Title: Abundant proteins in mouse C2C12 myoblasts early in differentiation

C2C12 is a mouse skeletal muscle myoblast line. Switching it to low-serum differentiation medium makes the cells stop dividing and fuse into multinucleated myotubes. These whole-cell lysates were taken at the start of differentiation and after 24 hours, when the cultures are still mostly mononucleated myoblasts. They were analysed by label-free LC-MS/MS.

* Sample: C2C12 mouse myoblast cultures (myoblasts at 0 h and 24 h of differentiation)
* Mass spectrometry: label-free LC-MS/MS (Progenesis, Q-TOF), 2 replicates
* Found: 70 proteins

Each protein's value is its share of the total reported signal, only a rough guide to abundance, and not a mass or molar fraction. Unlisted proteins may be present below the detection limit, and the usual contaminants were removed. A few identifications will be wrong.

* Vim	6.3%
* Eno1/Eno3	6%
* Pkm	5.5%
* Gapdh	5%
* Actb	4%
* Anxa2	3.5%
* Anxa1	3.4%
* Hspa8/Hspa1a	3.4%
* Cfl1	3.4%
* Eef1a1	3.3%
* Ppia	3.1%
* Rps27a	3.1%
* Des/Krt7/Krt8/…	2.6%
* Pgk1	2.5%
* Eef2	2.4%
* Ywhaz	2.2%
* Hsp90ab1	1.8%
* Atp5f1a	1.7%
* Myh9/Myh11/Myh14	1.6%
* Hspb1	1.5%
* Flna	1.4%
* Tpi1	1.4%
* Ywhae	1.4%
* Tubb5	1.2%
* Mdh2	1.2%
* Tuba1a	1.1%
* Rpsa	1.1%
* Arhgdia	1.1%
* Hsp90aa1	1.1%
* Atp5f1b	1%
* Flnc	0.93%
* H4c1	0.91%
* Ldha	0.86%
* Tpt1	0.83%
* Vcp	0.82%
* Gstp1	0.81%
* Anxa3	0.8%
* Rplp2	0.79%
* Lmna	0.78%
* Msn	0.74%
* Serpinh1	0.71%
* Myh3/Myh6/Myh7	0.71%
* Rps3	0.7%
* Lgals1	0.69%
* Myl6	0.66%
* Hspa9	0.65%
* Fn1	0.63%
* Rplp0	0.61%
* Rpl30	0.59%
* Flnb	0.54%
* Hspa5	0.51%
* Actc1	0.51%
* Ncl	0.51%
* Hspd1	0.47%
* Mif	0.47%
* Rpl22	0.47%
* Nes	0.46%
* Hnrnpab	0.45%
* Myl12b	0.45%
* Rtn4	0.42%
* Vcl	0.38%
* Tubb2b	0.34%
* Tpm4	0.33%
* Hnrnpf	0.29%
* Nme2	0.23%
* Ptma	0.17%
* Tuba4a	0.12%
* Tpm2	0.094%
* Tpm1	0.074%
* Myl1	0.059%

The top of the list is typical of a cultured mesenchymal cell: vimentin, glycolytic enzymes such as enolase, pyruvate kinase and GAPDH, cytoplasmic actin, annexins and cofilin. Early muscle proteins such as desmin, filamin-C and an embryonic-type myosin heavy chain are already detectable at lower levels. Only a modest set of the most abundant proteins was quantified. Values are each protein's share of the summed signal of the quantified proteins, not absolute amounts.